## tif211 Eukaryotic translation initiation factor 2 subunit alpha in Schizosaccharomyces pombe [P56286]

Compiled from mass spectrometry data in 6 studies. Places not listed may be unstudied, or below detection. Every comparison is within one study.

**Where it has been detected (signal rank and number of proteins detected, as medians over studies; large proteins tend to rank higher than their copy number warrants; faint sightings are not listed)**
• cultured cells | no. 320 of 1800 (4 studies, 230 to 360)

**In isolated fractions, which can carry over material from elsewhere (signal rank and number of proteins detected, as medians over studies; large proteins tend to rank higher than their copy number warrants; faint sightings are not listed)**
• cultured cells, culture medium | no. 770 of 2800 (1 study)

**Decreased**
• phosphate-free medium for 4 h vs before starvation, in Schizosaccharomyces pombe whole-cell lysates: 1.3x
• phosphate-free medium for 8 h vs before starvation, in Schizosaccharomyces pombe whole-cell lysates: 1.7x
• phosphate-free medium for 12 h vs before starvation, in Schizosaccharomyces pombe whole-cell lysates: 1.9x
• phosphate-free medium for 24 h vs before starvation, in Schizosaccharomyces pombe whole-cell lysates: 2.4x